Title: Homo sapiens DDC Aromatic-L-amino-acid decarboxylase [P20711]

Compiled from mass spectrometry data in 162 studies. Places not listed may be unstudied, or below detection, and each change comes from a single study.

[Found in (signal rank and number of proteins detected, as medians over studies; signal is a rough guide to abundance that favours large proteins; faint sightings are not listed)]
* pancreatic β-like cell spheroids  #45 of 2400 (1 study)
* paraganglioma  #130 of 3500 (1 study)
* kidney cortex  #160 of 4600 (2 studies, 140 to 170)
* TT cells  #300 of 8100 (1 study)
* kidney tubulointerstitium  #330 of 6800 (1 study)
* kidney  #220 of 2700 (10 studies, middle half 180 to 410)
* tubulointerstitium  #160 of 1300 (1 study)
* stem cell-derived islets  #330 of 4700 (1 study)
* kidney tubules  #370 of 5000 (1 study)
* SW1463 cells  #500 of 8600 (1 study)
* NBL-S cells  #370 of 3900 (1 study)
* ileum  #470 of 3500 (1 study)
* ileal surface epithelium  #260 of 1100 (1 study)
* NCI-H660 cells  #830 of 9500 (1 study)
* BE(2)-C cells  #630 of 5400 (2 studies, 450 to 810)
* patient-derived tumoroids  #710 of 6600 (1 study)
* SK-N-BE(2) cells  #760 of 6600 (2 studies, 240 to 1300)
* terminal ileum  #370 of 1500 (1 study)
* urine  #480 of 1700 (6 studies, 360 to 610)
* SK-N-BE(2)-C cells  #830 of 4700 (1 study)
* SH-SY5Y cells  #1100 of 7300 (14 studies, middle half 760 to 2000)
* SK-BR-3 cells  #750 of 3200 (1 study)
* glomeruli  #850 of 4000 (2 studies, 470 to 1200)
* jejunal mucosa  #1100 of 6400 (1 study)
* KCNR cells  #1300 of 8700 (1 study)
* jejunal enterocytes  #1100 of 6200 (1 study)
* adrenal gland  #1100 of 6300 (1 study)
* iPSC-derived midbrain dopaminergic neurons  #1200 of 6800 (2 studies, 1000 to 1300)
* small intestine epithelium  #420 of 890 (1 study)
* pheochromocytoma cells  #960 of 3600 (1 study)
* iPSC-derived dopaminergic neurons  #1600 of 8800 (1 study)
* NB1 cells  #1500 of 8300 (2 studies, 1200 to 1900)
* choroid plexus organoids  #1300 of 6300 (1 study)
* GP2d cells  #1400 of 6200 (1 study)
* neuroblastoma cells  #1100 of 3800 (1 study)
* MAST109 cells  #1900 of 8700 (1 study)
* Mast97 cells  #1900 of 8700 (1 study)
* Huh1 cells  #1700 of 5900 (2 studies, 1400 to 2000)
* intestine  #1000 of 2200 (1 study)
* substantia nigra  #1700 of 5000 (2 studies, 1000 to 2300)
* glomerulus  #1000 of 1900 (3 studies, 460 to 1100)
* Caco-2 cells  #1600 of 4500 (5 studies, 1300 to 4100)
* SK-N-BE(2) cells (Homo sapiens with Human alphaherpesvirus 3)  #1800 of 5600 (1 study)
* duodenum  #940 of 1500 (1 study)
* HepaRG cells  #1200 of 2200 (3 studies, 1000 to 1500)
* colon goblet cells  #2100 of 6800 (1 study)
* pancreatic neuroendocrine neoplasm  #2100 of 7000 (1 study)
* hepatocytes  #1800 of 4300 (6 studies, 1600 to 3400)
* HCCLM3 cells  #2100 of 5800 (1 study)
* LS1034 cells  #2500 of 7900 (1 study)
* Huh7 cells (Homo sapiens with SARS coronavirus)  #2300 of 6500 (1 study)
* pancreatic islets  #2200 of 5800 (2 studies, 2100 to 2300)
* colon mucosa  #2100 of 4600 (2 studies, 2000 to 2100)
* SK-N-SH cells (Homo sapiens with Japanese encephalitis virus)  #1800 of 3200 (1 study)
* SK-N-SH cells (Homo sapiens with West Nile virus)  #1800 of 3200 (1 study)
* SK-N-SH cells  #1900 of 3300 (1 study)
* AsPC-1 cells  #2500 of 5300 (2 studies, 2200 to 2700)
* transplanted colon organoids  #2300 of 4700 (1 study)
* pancreatic duct-like organoids  #2100 of 3900 (1 study)
* Caco-2 cells (Homo sapiens with Severe acute respiratory syndrome coronavirus 2)  #2500 of 5200 (3 studies, 1400 to 4100)
* liver  #2500 of 4900 (14 studies, middle half 1900 to 2800)
* intestinal organoid monolayers (Homo sapiens with microbial community)  #2800 of 6300 (1 study)
* HepG2 cells  #3200 of 7800 (11 studies, middle half 2000 to 4200)
* SK-N-SH cells (Homo sapiens with Severe acute respiratory syndrome coronavirus 2)  #2500 of 4600 (1 study)
* liver spheroids  #2800 of 5900 (1 study)
* primary hepatocytes  #2700 of 5400 (2 studies, 1600 to 3900)
* Huh7 cells (Homo sapiens with MERS coronavirus)  #3100 of 6900 (1 study)
* HepAD38 cells  #2600 of 4400 (1 study)
* colorectal cancer organoids  #3200 of 6200 (1 study)
* colon  #2700 of 4400 (3 studies, 1900 to 4000)
* hepatocyte spheroids  #2500 of 3700 (1 study)
* iPSC-derived cortical neurons  #2800 of 4600 (1 study)
* gastric cancer cell lines  #3800 of 7500 (1 study)
* colorectal adenoma  #3200 of 5200 (2 studies, 3100 to 3300)
* MIA PaCa-2 cells  #4100 of 8600 (1 study)
* induced hepatocytes  #3400 of 5900 (1 study)
* colon organoids  #3900 of 7500 (1 study)
* lung  #4300 of 8800 (1 study)
* Huh7 cells (Homo sapiens with Severe acute respiratory syndrome coronavirus 2)  #3700 of 5900 (2 studies, 2900 to 4400)
* iPSC-derived neural cells  #4300 of 8300 (1 study)
* exocrine pancreas  #3900 of 6700 (1 study)
* mammary xenograft tumor (Homo sapiens with Mus musculus)  #4400 of 8100 (1 study)
* MCF-7 cells  #4300 of 7400 (1 study)
* cerebral organoids  #4100 of 6100 (1 study)
* LS180 cells  #5600 of 11000 (1 study)
* liver metastasis  #4700 of 7000 (1 study)
* Huh7 cells  #5200 of 8200 (5 studies, 3000 to 6600)
* colorectal tumor  #5900 of 10000 (1 study)
* PC-3 cells  #6200 of 9000 (1 study)

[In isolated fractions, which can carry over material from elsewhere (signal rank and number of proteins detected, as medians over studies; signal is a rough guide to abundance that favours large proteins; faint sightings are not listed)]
* glomerulus, cellular fraction  #270 of 2300 (1 study)
* kidney tubulointerstitium, extracellular matrix-enriched fraction  #260 of 1500 (1 study)
* HCC4018 cells, culture medium  #310 of 1500 (1 study)
* glomerulus, extracellular matrix-enriched fraction  #270 of 1100 (1 study)
* NBL-S cells, plasma membrane  #660 of 4800 (1 study)
* kidney tubulointerstitium, cellular fraction  #420 of 2000 (1 study)
* NCI-H2081 cells, culture medium  #370 of 1400 (1 study)
* LS1034 cells, culture medium  #810 of 5700 (1 study)
* Kelly cells, plasma membrane  #640 of 3400 (1 study)
* urine, extracellular vesicles  #520 of 2200 (4 studies, 140 to 830)
* amniotic fluid, extracellular vesicles  #830 of 4100 (2 studies, 540 to 1100)
* neuroblastoma xenograft, plasma membrane  #970 of 4400 (1 study)
* SK-N-BE(2)-C cells, plasma membrane  #1200 of 4900 (1 study)

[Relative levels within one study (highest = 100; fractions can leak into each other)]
* hepatocytes 100
* HPB-ALL cells 100, COG-LL-332h cells 40, COG-LL-319h cells 36, Kasumi-9 cells 24, down to RCH-ACV cells 5
* TT cells 100
* HuH-1 cells 100, HuH-6 cells 82, HepG2 cells 33, Huh7 cells 12, down to Hep3B cells 1
* AsPC-1 cells 100, PANC-1 cells 4
* HuH-1 cells 100, Huh-6 cells 81, HepG2 cells 33, Huh7 cells 12, down to Hep3B cells 1
* terminal ileum 100, proximal colon 7

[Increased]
* 20 µM E2 vs untreated, in human BT474 breast cancer cells: 3.3x (n=4)
* induced hepatocytes vs iPSCs, both control, in induced hepatocytes differentiated from human iPSCs in culture vs human induced pluripotent stem cells: quantified only in iHep control (n=5)
* day 11 of differentiation vs day 0 iPSCs, in human Ff-I01 iPSCs differentiated into hepatocyte-like cells in 2D culture: 3.3x (n=3)
* day 13 of differentiation vs day 0 iPSCs, in human Ff-I01 iPSCs differentiated into hepatocyte-like cells in 2D culture: 11x (n=3)
* day 21 of differentiation vs day 0 iPSCs, in human Ff-I01 iPSCs differentiated into hepatocyte-like cells in 2D culture: 61x (n=3)
* basal-out suspension culture vs Matrigel culture, both in differentiation medium for 6 days, in human jejunal enteroids derived from adult stem cells: 10x (n=4)
* apical-out suspension culture vs Matrigel culture, both in differentiation medium for 6 days, in human jejunal enteroids derived from adult stem cells: 26x (n=4)
* large cell neuroendocrine carcinoma vs adenocarcinoma, in early-stage non-small cell lung cancer tumours: 5.9x (n=10)
* differentiated vs undifferentiated, wild type, in human SH-SY5Y neuroblastoma cells: 2.5x (n=3)
* retinoic acid in 3% FBS for 6 days vs undifferentiated, in human SH-SY5Y neuroblastoma cells: 2.4x (n=3)
* 3% FBS vs 10% FBS, both with retinoic acid for 6 days, in human SH-SY5Y neuroblastoma cells: 1.9x (n=3)

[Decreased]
* term vs second trimester gestation, in extracellular vesicles isolated from human amniotic fluid: 6x (n=6)
* 3D culture vs 2D culture, in human C3A hepatocellular carcinoma cells: 2.2x (n=3)
* primary colorectal cancer tumour vs normal colon tissue, in formalin-fixed paraffin-embedded tissue from colorectal cancer patients: 1.9x (n=16)
* primary colorectal carcinoma vs normal adjacent mucosa, in colon tissue of patients with metastatic colorectal cancer: 5.5x (n=4)
* colorectal cancer tumor vs adjacent normal tissue, in colon tissue from colorectal cancer patients: 2.3x (n=45)
* interferon gamma (600 ng/ml, 48 h) vs DMSO vehicle control, in colorectal cancer patient-derived organoid cells expanded in culture: 1.5x (n=3)
* 3D bioreactor vs 2D plate culture, exomeres, in conditioned medium of human DiFi colorectal cancer cells: quantified only in Exomere 2D (n=3)
* 3D bioreactor vs 2D plate culture, supermeres, in conditioned medium of human DiFi colorectal cancer cells: quantified only in Supermere 2D (n=3)
* TGFB1 (10 ng/mL, 48 h) vs untreated, in human HCCLM3 hepatocellular carcinoma cells: 3.3x (n=3)
* HNF4A DNA-binding domain deletion vs wild type, at day 9, in hepatic progenitor cells (day 9 of differentiation) derived from human embryonic stem cells: quantified only in Day 9 WT (n=4)
* HNF4A DNA-binding domain deletion vs wild type, at day 16, in immature hepatocytes (day 16 of differentiation) derived from human embryonic stem cells: quantified only in Day 16 WT (n=4)
* PRMT6 knockout vs none, both in JMJD5 knockout cells, in human HepG2 cells: 1.6x (n=3)
* ulcer edge vs paired non-involved tissue, in ileal biopsies from patients with Crohn's disease: 2.4x (n=8)
* Crohn's disease vs healthy control, in intestinal biopsies (ileum or colon) from newly diagnosed, treatment-naive patients and healthy controls: 2.4x (n=67)
* chromophobe renal cell carcinoma tumour vs adjacent healthy kidney tissue, in adjacent non-tumour kidney tissue from patients with chromophobe renal cell carcinoma: quantified only in healthy kidney (n=10)
* T-cell-mediated rejection vs stable graft function control, in formalin-fixed paraffin-embedded kidney transplant biopsies from patients: 2.5x (n=5, technical repeats)
* polyomavirus BK nephropathy vs stable graft function control, in formalin-fixed paraffin-embedded kidney transplant biopsies from patients: 12x (n=5, technical repeats)
* diabetic kidney disease vs non-diseased kidney, in formalin-fixed paraffin-embedded kidney explant tissue from humans: 1.7x (n=5)
* lymphocyte-rich hepatocellular carcinoma vs adjacent normal tissue, in formalin-fixed paraffin-embedded liver tissue from patients with hepatocellular carcinoma: 2.1x (n=13)
* co-culture with neural progenitor cells vs spheroids alone, in human MCF-7 breast cancer cells FACS-sorted from 3D spheroids: 2.1x (n=4)
* retinoic acid (7 days) vs vehicle, in human SH-SY5Y neuroblastoma cells: 1.5x (n=3)
* heterozygous USP7 knockout vs wild type, undifferentiated, in human SH-SY5Y neuroblastoma cells: 3.2x (n=3)
* heterozygous USP7 knockout vs wild type, differentiated, in human SH-SY5Y neuroblastoma cells: 3.1x (n=3)
* differentiation for 10 days vs undifferentiated, wild type, in human SH-SY5Y neuroblastoma cells: quantified only in WT undifferentiated (n=3)
* recipients 4 weeks after transplantation vs donors before transplantation, in urine of people in living kidney transplantation: 2.4x (n=23)
* recipients 1 year after transplantation vs donors before transplantation, in urine of people in living kidney transplantation: 2.6x (n=4)

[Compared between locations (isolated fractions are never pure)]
* exomeres vs extracellular vesicle pellet, 2D culture, in conditioned medium of human DiFi colorectal cancer cells: quantified only in Exomere 2D (n=3)
* supermeres vs extracellular vesicle pellet, 2D culture, in conditioned medium of human DiFi colorectal cancer cells: quantified only in Supermere 2D (n=3)
* hepatic stellate cells vs hepatocytes, in Homo sapiens: quantified only in Hepatocytes (n=3)
* HepG2 cells vs PH5CH hepatocytes, in Homo sapiens: quantified only in HepG2 (n=3)
* liver sinusoidal endothelial cells vs hepatocytes, in Homo sapiens: quantified only in Hepatocytes (n=3)
* islets vs exocrine tissue, non-pregnant, in Homo sapiens: 2.6x higher (n=6)